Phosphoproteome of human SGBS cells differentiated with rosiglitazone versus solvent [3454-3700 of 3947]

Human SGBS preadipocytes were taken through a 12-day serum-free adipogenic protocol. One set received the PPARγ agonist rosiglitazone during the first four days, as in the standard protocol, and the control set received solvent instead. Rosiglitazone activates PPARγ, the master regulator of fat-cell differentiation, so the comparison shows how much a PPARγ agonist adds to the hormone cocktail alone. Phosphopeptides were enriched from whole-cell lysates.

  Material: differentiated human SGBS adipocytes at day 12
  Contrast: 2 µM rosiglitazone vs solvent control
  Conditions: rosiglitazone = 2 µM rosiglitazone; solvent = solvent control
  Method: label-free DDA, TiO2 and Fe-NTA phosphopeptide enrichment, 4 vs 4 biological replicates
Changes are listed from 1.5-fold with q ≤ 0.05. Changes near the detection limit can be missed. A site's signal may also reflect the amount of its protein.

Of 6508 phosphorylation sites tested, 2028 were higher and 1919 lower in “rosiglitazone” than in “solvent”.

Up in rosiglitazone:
  PRKRA S18 (Interferon-inducible double-stranded RNA-dependent protein kinase activator A) [O75569]; 1.8-fold, q=0.002
  ARK2N S66 (Protein ARK2N) [Q96B23]; 1.8-fold, q=0.0001
  CAMK2D T337 (Calcium/calmodulin-dependent protein kinase type II subunit delta) [Q13557]; 1.8-fold, q=0.01
  SF3B1 T267 (Splicing factor 3B subunit 1) [O75533]; 1.8-fold, q=0.005
  ARFIP1 S132 (Arfaptin-1) [P53367]; 1.8-fold, q=0.007
  ARHGEF18 S1291 (Rho guanine nucleotide exchange factor 18) [Q6ZSZ5]; 1.8-fold, q=0.001
  RPAP3 S116 and/or S119 and/or S121 (RNA polymerase II-associated protein 3) [Q9H6T3]; 1.8-fold, q=0.009
  SYAP1 T248 (Synapse-associated protein 1) [Q96A49]; 1.8-fold, q=1e-06
  OCIAD1 S122 (OCIA domain-containing protein 1) [Q9NX40]; 1.8-fold, q=0.003
  SLC16A7 S448 (Monocarboxylate transporter 2) [O60669]; 1.8-fold, q=0.02
  BCLAF1 S222 (Bcl-2-associated transcription factor 1) [Q9NYF8]; 1.8-fold, q=0.004
  AKAP12 S286 (A-kinase anchor protein 12) [Q02952]; 1.8-fold, q=0.002
  UBXN1 S199 and/or S200 and/or T207 (UBX domain-containing protein 1) [Q04323]; 1.8-fold, q=0.02
  ADD3 S673 (Gamma-adducin) [Q9UEY8]; 1.8-fold, q=0.003
  PAK2 T143 (Serine/threonine-protein kinase PAK 2) [Q13177]; 1.8-fold, q=5e-05
  FAM219A T113 (Protein FAM219A) [Q8IW50]; 1.8-fold, q=0.008
  VPS13C S864 (Intermembrane lipid transfer protein VPS13C) [Q709C8]; 1.8-fold, q=0.0008
  ETV6 T18 (Transcription factor ETV6) [P41212]; 1.8-fold, q=0.01
  HYOU1 S567 (Hypoxia up-regulated protein 1) [Q9Y4L1]; 1.8-fold, q=0.01
  CTTN S418 (Src substrate cortactin) [Q14247]; 1.8-fold, q=8e-05
  STRN3 S257 (Striatin-3) [Q13033]; 1.8-fold, q=0.0002
  STRN4 S276 (Striatin-4) [Q9NRL3]; 1.8-fold, q=0.001
  MYCBP2 S2789 (E3 ubiquitin-protein ligase MYCBP2) [O75592]; 1.8-fold, q=0.0004
  ANK2 S3823 (Ankyrin-2) [Q01484]; 1.8-fold, q=5e-06
  ALKBH5 S361 (RNA demethylase ALKBH5) [Q6P6C2]; 1.8-fold, q=0.0004
  GFPT1 T262 and/or T263 (Glutamine--fructose-6-phosphate aminotransferase [isomerizing] 1) [Q06210]; 1.8-fold, q=0.0004
  GSK3A S21 (Glycogen synthase kinase-3 alpha) [P49840]; 1.8-fold, q=6e-05
  PI4KB S428 (Phosphatidylinositol 4-kinase beta) [Q9UBF8]; 1.8-fold, q=5e-06
  ARK2N S145 (Protein ARK2N) [Q96B23]; 1.8-fold, q=0.0001
  GYS1 S657 (Glycogen [starch] synthase, muscle) [P13807]; 1.8-fold, q=0.001
  DYNC1I2 T95 (Cytoplasmic dynein 1 intermediate chain 2) [Q13409]; 1.8-fold, q=0.002
  PHRF1 S1229 and/or T1234 (PHD and RING finger domain-containing protein 1) [Q9P1Y6]; 1.8-fold, q=0.0008
  GLCCI1 S79 (Glucocorticoid-induced transcript 1 protein) [Q86VQ1]; 1.7-fold, q=0.01
  OXR1 S91 (Oxidation resistance protein 1) [Q8N573]; 1.7-fold, q=0.0002
  CPSF7 S48 (Cleavage and polyadenylation specificity factor subunit 7) [Q8N684]; 1.7-fold, q=5e-05
  MON1B S61 (Vacuolar fusion protein MON1 homolog B) [Q7L1V2]; 1.7-fold, q=0.0001
  POSTN T772 (Periostin) [Q15063]; 1.7-fold, q=0.002
  USP24 S2602 and/or S2604 (Ubiquitin carboxyl-terminal hydrolase 24) [Q9UPU5]; 1.7-fold, q=0.002
  KLHDC4 S413 and/or S418 (Kelch domain-containing protein 4) [Q8TBB5]; 1.7-fold, q=0.006
  STAG2 T9 and/or S17 and/or S23 (Cohesin subunit SA-2) [Q8N3U4]; 1.7-fold, q=0.008
  AKAP12 T292 (A-kinase anchor protein 12) [Q02952]; 1.7-fold, q=0.02
  SYNPO S833 (Synaptopodin) [Q8N3V7]; 1.7-fold, q=0.0004
  KCTD10 S23 (BTB/POZ domain-containing adapter for CUL3-mediated RhoA degradation protein 3) [Q9H3F6]; 1.7-fold, q=0.005
  RANGAP1 T419 (Ran GTPase-activating protein 1) [P46060]; 1.7-fold, q=0.01
  WNK1 S2270 (Serine/threonine-protein kinase WNK1) [Q9H4A3]; 1.7-fold, q=0.0002
  GLCCI1 S107 (Glucocorticoid-induced transcript 1 protein) [Q86VQ1]; 1.7-fold, q=0.03
  SRRM2 S1103 (Serine/arginine repetitive matrix protein 2) [Q9UQ35]; 1.7-fold, q=6e-05
  NUP98 S897 (Nuclear pore complex protein Nup98-Nup96) [P52948]; 1.7-fold, q=3e-05
  SCAF1 S965 (Splicing factor, arginine/serine-rich 19) [Q9H7N4]; 1.7-fold, q=0.003
  ZNF768 S83 (Zinc finger protein 768) [Q9H5H4]; 1.7-fold, q=0.003
  WDR20 S434 (WD repeat-containing protein 20) [Q8TBZ3]; 1.7-fold, q=5e-05
  NRBP2 S22 (Nuclear receptor-binding protein 2) [Q9NSY0]; 1.7-fold, q=0.02
  ABLIM3 S504 (Actin-binding LIM protein 3) [O94929]; 1.7-fold, q=0.001
  POLR2A S1966 (DNA-directed RNA polymerase II subunit RPB1) [P24928]; 1.7-fold, q=0.02
  SNRNP200 S225 (U5 small nuclear ribonucleoprotein 200 kDa helicase) [O75643]; 1.7-fold, q=0.0007
  NSD1 S2471 (Histone-lysine N-methyltransferase, H3 lysine-36 specific) [Q96L73]; 1.7-fold, q=0.005
  MTA1 S449 (Metastasis-associated protein MTA1) [Q13330]; 1.7-fold, q=0.02
  FNBP1L S488 (Formin-binding protein 1-like) [Q5T0N5]; 1.7-fold, q=0.0003
  UTP14A S405 (U3 small nucleolar RNA-associated protein 14 homolog A) [Q9BVJ6]; 1.7-fold, q=0.0003
  HDGF S132 (Hepatoma-derived growth factor) [P51858]; 1.7-fold, q=3e-05
  ZFAND5 S48 (AN1-type zinc finger protein 5) [O76080]; 1.7-fold, q=8e-05
  PPIL4 S178 (Peptidyl-prolyl cis-trans isomerase-like 4) [Q8WUA2]; 1.7-fold, q=0.0008
  PPP6R1 S531 (Serine/threonine-protein phosphatase 6 regulatory subunit 1) [Q9UPN7]; 1.7-fold, q=0.03
  TLE3 S286 (Transducin-like enhancer protein 3) [Q04726]; 1.7-fold, q=3e-05
  RETREG3 T307 and/or S313 (Reticulophagy regulator 3) [Q86VR2]; 1.7-fold, q=0.0007
  TP53BP1 S1460 (TP53-binding protein 1) [Q12888]; 1.7-fold, q=0.002
  NUFIP2 S212 (FMR1-interacting protein NUFIP2) [Q7Z417]; 1.7-fold, q=0.0004
  CEP170B S1135 (Centrosomal protein of 170 kDa protein B) [Q9Y4F5]; 1.7-fold, q=0.02
  PML S36 (Protein PML) [P29590]; 1.7-fold, q=0.0004
  LRPAP1 S247 (Alpha-2-macroglobulin receptor-associated protein) [P30533]; 1.7-fold, q=0.004
  PTPN12 S435 (Tyrosine-protein phosphatase non-receptor type 12) [Q05209]; 1.7-fold, q=8e-05
  FAM117B T113 (Protein FAM117B) [Q6P1L5]; 1.7-fold, q=0.0004
  RBM6 S362 (RNA-binding protein 6) [P78332]; 1.7-fold, q=0.0001
  THRAP3 T381 (Thyroid hormone receptor-associated protein 3) [Q9Y2W1]; 1.7-fold, q=0.002
  ZC3H4 S1275 (Zinc finger CCCH domain-containing protein 4) [Q9UPT8]; 1.7-fold, q=0.008
  GLCCI1 S105 (Glucocorticoid-induced transcript 1 protein) [Q86VQ1]; 1.7-fold, q=0.0008
  TVP23C S6 (Golgi apparatus membrane protein TVP23 homolog C) [Q96ET8]; 1.7-fold, q=0.004
  EIF3CL S39 (Eukaryotic translation initiation factor 3 subunit C-like protein) [B5ME19]; 1.7-fold, q=6e-06
  PPIL4 T182 (Peptidyl-prolyl cis-trans isomerase-like 4) [Q8WUA2]; 1.7-fold, q=0.0008
  ITPRID2 S1055 (Protein ITPRID2) [P28290]; 1.7-fold, q=0.006
  ZC3H13 T263 and/or S265 (Zinc finger CCCH domain-containing protein 13) [Q5T200]; 1.7-fold, q=0.01
  CEP170B S421 (Centrosomal protein of 170 kDa protein B) [Q9Y4F5]; 1.7-fold, q=3e-05
  PTGES3 S148 (Prostaglandin E synthase 3) [Q15185]; 1.7-fold, q=0.0001
  PTGES3 S151 (Prostaglandin E synthase 3) [Q15185]; 1.7-fold, q=8e-05
  MED26 S447 (Mediator of RNA polymerase II transcription subunit 26) [O95402]; 1.7-fold, q=0.004
  FOXK1 T422 (Forkhead box protein K1) [P85037]; 1.7-fold, q=0.0002
  CAMK2D S319 (Calcium/calmodulin-dependent protein kinase type II subunit delta) [Q13557]; 1.7-fold, q=0.03
  ZRSR2 S349 (U2 small nuclear ribonucleoprotein auxiliary factor 35 kDa subunit-related protein 2) [Q15696]; 1.7-fold, q=0.0004
  COPB2 S867 (Coatomer subunit beta') [P35606]; 1.7-fold, q=0.02
  PDLIM4 S135 (PDZ and LIM domain protein 4) [P50479]; 1.7-fold, q=0.009
  CCNY S326 (Cyclin-Y) [Q8ND76]; 1.7-fold, q=0.0005
  CAVIN1 S203 (Caveolae-associated protein 1) [Q6NZI2]; 1.7-fold, q=0.0004
  DENND4C S1099 (DENN domain-containing protein 4C) [Q5VZ89]; 1.7-fold, q=0.0001
  IRS1 T530 (Insulin receptor substrate 1) [P35568]; 1.7-fold, q=0.001
  CAVIN1 S202 (Caveolae-associated protein 1) [Q6NZI2]; 1.7-fold, q=0.0004
  AKAP12 S598 (A-kinase anchor protein 12) [Q02952]; 1.7-fold, q=2e-05
  YBX3 S34 (Y-box-binding protein 3) [P16989]; 1.7-fold, q=0.002
  HDGF S133 (Hepatoma-derived growth factor) [P51858]; 1.7-fold, q=4e-05
  RPTOR S877 (Regulatory-associated protein of mTOR) [Q8N122]; 1.7-fold, q=3e-05
  HECTD1 S632 (E3 ubiquitin-protein ligase HECTD1) [Q9ULT8]; 1.7-fold, q=0.001
  GLCCI1 S108 (Glucocorticoid-induced transcript 1 protein) [Q86VQ1]; 1.7-fold, q=0.003
  EPB41L1 T686 (Band 4.1-like protein 1) [Q9H4G0]; 1.7-fold, q=5e-05
  TRIM16 S60 (Tripartite motif-containing protein 16) [O95361]; 1.7-fold, q=0.05
  CELF1 S28 (CUGBP Elav-like family member 1) [Q92879]; 1.7-fold, q=3e-05
  SRSF9 S189 and/or S193 (Serine/arginine-rich splicing factor 9) [Q13242]; 1.7-fold, q=0.03
  DOCK7 S1430 (Dedicator of cytokinesis protein 7) [Q96N67]; 1.7-fold, q=2e-05
  MRE11 S688 and/or S689 (Double-strand break repair protein MRE11) [P49959]; 1.7-fold, q=0.003
  PFKP S386 (ATP-dependent 6-phosphofructokinase, platelet type) [Q01813]; 1.7-fold, q=0.008
  DENND4C S968 (DENN domain-containing protein 4C) [Q5VZ89]; 1.7-fold, q=0.0001
  RETREG2 T329 (Reticulophagy regulator 2) [Q8NC44]; 1.7-fold, q=0.0004
  ARHGAP12 S201 (Rho GTPase-activating protein 12) [Q8IWW6]; 1.7-fold, q=0.001
  BCLAF1 Y284 (Bcl-2-associated transcription factor 1) [Q9NYF8]; 1.7-fold, q=3e-05
  ARFGEF2 S277 (Brefeldin A-inhibited guanine nucleotide-exchange protein 2) [Q9Y6D5]; 1.7-fold, q=0.0004
  THRAP3 S253 (Thyroid hormone receptor-associated protein 3) [Q9Y2W1]; 1.7-fold, q=0.0009
  LARP1 S548 (La-related protein 1) [Q6PKG0]; 1.7-fold, q=0.01
  LARP1 S546 (La-related protein 1) [Q6PKG0]; 1.7-fold, q=0.01
  FLNA S1835 (Filamin-A) [P21333]; 1.7-fold, q=0.002
  FKBP15 T1099 and/or S1114 (FK506-binding protein 15) [Q5T1M5]; 1.6-fold, q=0.008
  HECTD4 T2080 (Probable E3 ubiquitin-protein ligase HECTD4) [Q9Y4D8]; 1.6-fold, q=0.0003
  HNRNPK S284 (Heterogeneous nuclear ribonucleoprotein K) [P61978]; 1.6-fold, q=1e-05
  IRS1 S527 (Insulin receptor substrate 1) [P35568]; 1.6-fold, q=0.001
  WASHC2A S539 (WASH complex subunit 2A) [Q641Q2]; 1.6-fold, q=0.01
  NACA T161 (Nascent polypeptide-associated complex subunit alpha) [Q13765]; 1.6-fold, q=0.05
  NUFIP2 S112 (FMR1-interacting protein NUFIP2) [Q7Z417]; 1.6-fold, q=6e-05

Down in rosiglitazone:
  ARMCX3 S110 (Armadillo repeat-containing X-linked protein 3) [Q9UH62]; 1.7-fold, q=0.003
  EPS8 S685 (Epidermal growth factor receptor kinase substrate 8) [Q12929]; 1.7-fold, q=5e-05
  FLNB S1505 (Filamin-B) [O75369]; 1.7-fold, q=0.005
  SMC3 S1067 (Structural maintenance of chromosomes protein 3) [Q9UQE7]; 1.7-fold, q=0.005
  ARHGAP21 S319 (Rho GTPase-activating protein 21) [Q5T5U3]; 1.7-fold, q=0.0003
  GOLGA4 T39 and/or T50 (Golgin subfamily A member 4) [Q13439]; 1.7-fold, q=0.03
  MAP1A S1654 (Microtubule-associated protein 1A) [P78559]; 1.7-fold, q=6e-05
  BCAR3 S370 (Breast cancer anti-estrogen resistance protein 3) [O75815]; 1.7-fold, q=0.0002
  SPTBN1 T2328 (Spectrin beta chain, non-erythrocytic 1) [Q01082]; 1.7-fold, q=0.0007
  SCAF8 S617 (SR-related and CTD-associated factor 8) [Q9UPN6]; 1.7-fold, q=0.0001
  PALLD S713 (Palladin) [Q8WX93]; 1.7-fold, q=0.01
  MAP1A T1957 (Microtubule-associated protein 1A) [P78559]; 1.7-fold, q=0.008
  MYCBP2 S2787 (E3 ubiquitin-protein ligase MYCBP2) [O75592]; 1.7-fold, q=0.01
  NFKB1 S907 (Nuclear factor NF-kappa-B p105 subunit) [P19838]; 1.7-fold, q=0.006
  ADD1 S436 (Alpha-adducin) [P35611]; 1.7-fold, q=1e-05
  MPRIP S224 (Myosin phosphatase Rho-interacting protein) [Q6WCQ1]; 1.7-fold, q=9e-05
  TMEM131 S1875 (Transmembrane protein 131) [Q92545]; 1.7-fold, q=0.006
  PRKD1 S249 (Serine/threonine-protein kinase D1) [Q15139]; 1.7-fold, q=5e-05
  FOXP4 S291 (Forkhead box protein P4) [Q8IVH2]; 1.7-fold, q=0.05
  TOP2B T1575 (DNA topoisomerase 2-beta) [Q02880]; 1.7-fold, q=0.04
  TGFB1I1 S9 (Transforming growth factor beta-1-induced transcript 1 protein) [O43294]; 1.7-fold, q=0.01
  VASP S239 (Vasodilator-stimulated phosphoprotein) [P50552]; 1.7-fold, q=0.0002
  KTN1 S75 (Kinectin) [Q86UP2]; 1.7-fold, q=0.03
  RALBP1 S30 (RalA-binding protein 1) [Q15311]; 1.7-fold, q=0.0001
  AHNAK S210 (Neuroblast differentiation-associated protein AHNAK) [Q09666]; 1.7-fold, q=8e-05
  BCLAF1 T257 (Bcl-2-associated transcription factor 1) [Q9NYF8]; 1.7-fold, q=0.01
  PPP1R12C S427 (Protein phosphatase 1 regulatory subunit 12C) [Q9BZL4]; 1.7-fold, q=1e-05
  MPRIP S292 (Myosin phosphatase Rho-interacting protein) [Q6WCQ1]; 1.7-fold, q=0.0007
  SRRM2 S295 (Serine/arginine repetitive matrix protein 2) [Q9UQ35]; 1.7-fold, q=5e-05
  XRN2 S499 and/or S501 (5'-3' exoribonuclease 2) [Q9H0D6]; 1.7-fold, q=0.004
  WDTC1 S511 (WD and tetratricopeptide repeats protein 1) [Q8N5D0]; 1.7-fold, q=0.0004
  CD2AP S233 (CD2-associated protein) [Q9Y5K6]; 1.7-fold, q=0.02
  DNMT1 S1447 (DNA (cytosine-5)-methyltransferase 1) [P26358]; 1.7-fold, q=0.02
  PLS3 S339 (Plastin-3) [P13797]; 1.7-fold, q=0.0001
  HDAC2 S422 and/or S424 (Histone deacetylase 2) [Q92769]; 1.7-fold, q=0.02
  CHD3 S1601 (Chromodomain-helicase-DNA-binding protein 3) [Q12873]; 1.7-fold, q=0.006
  AHNAK S3483 (Neuroblast differentiation-associated protein AHNAK) [Q09666]; 1.7-fold, q=0.001
  ITSN1 S986 (Intersectin-1) [Q15811]; 1.7-fold, q=2e-05
  LIN37 S135 (Protein lin-37 homolog) [Q96GY3]; 1.7-fold, q=0.05
  AHNAK S212 (Neuroblast differentiation-associated protein AHNAK) [Q09666]; 1.7-fold, q=0.0001
  DDB2 S26 (DNA damage-binding protein 2) [Q92466]; 1.7-fold, q=1e-05
  AFAP1 S664 and/or S665 (Actin filament-associated protein 1) [Q8N556]; 1.7-fold, q=4e-05
  NOP56 S563 (Nucleolar protein 56) [O00567]; 1.7-fold, q=0.001
  HDAC1 S393 (Histone deacetylase 1) [Q13547]; 1.7-fold, q=0.006
  SIPA1 S839 (Signal-induced proliferation-associated protein 1) [Q96FS4]; 1.7-fold, q=0.005
  TMX1 S247 (Thioredoxin-related transmembrane protein 1) [Q9H3N1]; 1.7-fold, q=0.01
  JCAD S255 (Junctional cadherin 5-associated protein) [Q9P266]; 1.7-fold, q=0.05
  CTNND1 S349 (Catenin delta-1) [O60716]; 1.7-fold, q=0.005
  PELP1 S481 (Proline-, glutamic acid- and leucine-rich protein 1) [Q8IZL8]; 1.7-fold, q=0.0001
  PNN S66 (Pinin) [Q9H307]; 1.7-fold, q=0.004
  MPHOSPH8 S403 (M-phase phosphoprotein 8) [Q99549]; 1.7-fold, q=0.0003
  NEK9 S868 (Serine/threonine-protein kinase Nek9) [Q8TD19]; 1.7-fold, q=2e-05
  MARCKS S29 (Myristoylated alanine-rich C-kinase substrate) [P29966]; 1.7-fold, q=0.0007
  TFAM S195 (Transcription factor A, mitochondrial) [Q00059]; 1.7-fold, q=0.002
  ZC3HAV1 S387 (Zinc finger CCCH-type antiviral protein 1) [Q7Z2W4]; 1.7-fold, q=0.003
  CLN3 S12 (Battenin) [Q13286]; 1.7-fold, q=0.004
  EXOC7 S250 (Exocyst complex component 7) [Q9UPT5]; 1.6-fold, q=0.003
  REEP3 S210 (Receptor expression-enhancing protein 3) [Q6NUK4]; 1.6-fold, q=0.02
  CCDC9 S80 (Coiled-coil domain-containing protein 9) [Q9Y3X0]; 1.6-fold, q=0.0001
  PDLIM5 T110 (PDZ and LIM domain protein 5) [Q96HC4]; 1.6-fold, q=0.0001
  MAP1A S2449 (Microtubule-associated protein 1A) [P78559]; 1.6-fold, q=0.0009
  PPP1R12C S509 (Protein phosphatase 1 regulatory subunit 12C) [Q9BZL4]; 1.6-fold, q=0.008
  MAP7D1 T118 and/or T128 (MAP7 domain-containing protein 1) [Q3KQU3]; 1.6-fold, q=0.0006
  SRRM2 S297 (Serine/arginine repetitive matrix protein 2) [Q9UQ35]; 1.6-fold, q=7e-05
  FCHO2 S403 (F-BAR domain only protein 2) [Q0JRZ9]; 1.6-fold, q=3e-05
  PDLIM2 S266 and/or S269 (PDZ and LIM domain protein 2) [Q96JY6]; 1.6-fold, q=0.03
  FILIP1L S1049 (Filamin A-interacting protein 1-like) [Q4L180]; 1.6-fold, q=0.003
  MCMBP S154 (Mini-chromosome maintenance complex-binding protein) [Q9BTE3]; 1.6-fold, q=0.007
  MYH10 S1956 (Myosin-10) [P35580]; 1.6-fold, q=3e-05
  TANC1 S207 (Protein TANC1) [Q9C0D5]; 1.6-fold, q=0.003
  SH3BP2 S416 (SH3 domain-binding protein 2) [P78314]; 1.6-fold, q=0.0002
  PI4K2A S51 (Phosphatidylinositol 4-kinase type 2-alpha) [Q9BTU6]; 1.6-fold, q=0.0002
  UBAP2L S604 (Ubiquitin-associated protein 2-like) [Q14157]; 1.6-fold, q=0.005
  PDLIM4 T122 (PDZ and LIM domain protein 4) [P50479]; 1.6-fold, q=0.001
  MATR3 S606 (Matrin-3) [P43243]; 1.6-fold, q=0.003
  PXN S119 (Paxillin) [P49023]; 1.6-fold, q=3e-05
  SH3PXD2A S421 (SH3 and PX domain-containing protein 2A) [Q5TCZ1]; 1.6-fold, q=0.007
  TNS1 T700 and/or S708 (Tensin-1) [Q9HBL0]; 1.6-fold, q=0.006
  SH3PXD2A S1052 (SH3 and PX domain-containing protein 2A) [Q5TCZ1]; 1.6-fold, q=0.003
  REV3L S1724 (DNA polymerase zeta catalytic subunit) [O60673]; 1.6-fold, q=0.004
  CLIP1 S200 (CAP-Gly domain-containing linker protein 1) [P30622]; 1.6-fold, q=1e-05
  UBAP2L S458 (Ubiquitin-associated protein 2-like) [Q14157]; 1.6-fold, q=0.003
  ARHGEF12 S309 (Rho guanine nucleotide exchange factor 12) [Q9NZN5]; 1.6-fold, q=0.006
  SRRM2 T289 (Serine/arginine repetitive matrix protein 2) [Q9UQ35]; 1.6-fold, q=6e-05
  NF2 S518 (Merlin) [P35240]; 1.6-fold, q=0.0001
  C2CD2L S660 and/or S662 (Phospholipid transfer protein C2CD2L) [O14523]; 1.6-fold, q=0.02
  RAB11FIP5 S307 (Rab11 family-interacting protein 5) [Q9BXF6]; 1.6-fold, q=2e-05
  RPS6KA3 S715 (Ribosomal protein S6 kinase alpha-3) [P51812]; 1.6-fold, q=0.01
  PCBP1 S264 (Poly(rC)-binding protein 1) [Q15365]; 1.6-fold, q=0.002
  HDAC2 S394 (Histone deacetylase 2) [Q92769]; 1.6-fold, q=3e-05
  TRIM56 T442 (E3 ubiquitin-protein ligase TRIM56) [Q9BRZ2]; 1.6-fold, q=0.0007
  TNKS1BP1 S435 (182 kDa tankyrase-1-binding protein) [Q9C0C2]; 1.6-fold, q=0.0003
  FAM53A S367 and/or S368 and/or S376 (Protein FAM53A) [Q6NSI3]; 1.6-fold, q=0.004
  FAM53C S273 (Protein FAM53C) [Q9NYF3]; 1.6-fold, q=0.0001
  PPP1R2 T89 (Protein phosphatase inhibitor 2) [P41236]; 1.6-fold, q=0.0004
  RASAL2 S16 (Ras GTPase-activating protein nGAP) [Q9UJF2]; 1.6-fold, q=0.0002
  TP53BP1 S1094 (TP53-binding protein 1) [Q12888]; 1.6-fold, q=0.0002
  ARHGAP23 S361 (Rho GTPase-activating protein 23) [Q9P227]; 1.6-fold, q=0.0003
  CEP170 S1529 (Centrosomal protein of 170 kDa) [Q5SW79]; 1.6-fold, q=0.003
  FGD1 S116 (FYVE, RhoGEF and PH domain-containing protein 1) [P98174]; 1.6-fold, q=0.006
  CAST S575 (Calpastatin) [P20810]; 1.6-fold, q=0.005
  SORBS3 S530 (Vinexin) [O60504]; 1.6-fold, q=8e-06
  TMSB10 T23 (Thymosin beta-10) [P63313]; 1.6-fold, q=0.001
  CRTC1 T149 (CREB-regulated transcription coactivator 1) [Q6UUV9]; 1.6-fold, q=0.0003
  EPS8L2 S480 (Epidermal growth factor receptor kinase substrate 8-like protein 2) [Q9H6S3]; 1.6-fold, q=0.0006
  ZNF609 S758 (Zinc finger protein 609) [O15014]; 1.6-fold, q=0.01
  ARHGAP1 S49 (Rho GTPase-activating protein 1) [Q07960]; 1.6-fold, q=0.003
  TLE3 T334 (Transducin-like enhancer protein 3) [Q04726]; 1.6-fold, q=0.02
  CARMIL1 S968 (F-actin-uncapping protein LRRC16A) [Q5VZK9]; 1.6-fold, q=0.001
  TLN2 T152 (Talin-2) [Q9Y4G6]; 1.6-fold, q=0.0009
  DLG5 S1263 (Disks large homolog 5) [Q8TDM6]; 1.6-fold, q=0.04
  VPS35L S63 (VPS35 endosomal protein-sorting factor-like) [Q7Z3J2]; 1.6-fold, q=0.04
  SRRM1 S260 (Serine/arginine repetitive matrix protein 1) [Q8IYB3]; 1.6-fold, q=7e-05
  LEO1 T629 (RNA polymerase-associated protein LEO1) [Q8WVC0]; 1.6-fold, q=0.005
  SRSF9 S216 (Serine/arginine-rich splicing factor 9) [Q13242]; 1.6-fold, q=0.02
  SRSF9 S211 (Serine/arginine-rich splicing factor 9) [Q13242]; 1.6-fold, q=0.02
  PLEKHM3 S132 (Pleckstrin homology domain-containing family M member 3) [Q6ZWE6]; 1.6-fold, q=0.002
  TBC1D10B S141 (TBC1 domain family member 10B) [Q4KMP7]; 1.6-fold, q=0.009
  NOP58 S502 (Nucleolar protein 58) [Q9Y2X3]; 1.6-fold, q=0.0003
  MAPK7 Y221 (Mitogen-activated protein kinase 7) [Q13164]; 1.6-fold, q=0.003
  NRBP1 S49 (Nuclear receptor-binding protein) [Q9UHY1]; 1.6-fold, q=0.03
  TMSB10 T28 (Thymosin beta-10) [P63313]; 1.6-fold, q=0.003
  MATR3 T166 (Matrin-3) [P43243]; 1.6-fold, q=0.002